## Chaetomium thermophilum CTHT_0045940 (Putative dynein light chain protein)

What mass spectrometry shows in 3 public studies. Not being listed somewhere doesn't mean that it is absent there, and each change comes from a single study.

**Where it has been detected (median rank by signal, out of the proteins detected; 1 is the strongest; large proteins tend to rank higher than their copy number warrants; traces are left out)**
* cultured cells: rank 540 of 5000 (1 study)
* mycelium: rank 1200 of 3700 (1 study)

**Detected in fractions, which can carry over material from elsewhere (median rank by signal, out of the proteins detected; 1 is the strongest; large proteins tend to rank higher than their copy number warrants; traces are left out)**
* cultured cells, high-molecular-weight SEC fractions: rank 150 of 3000 (1 study)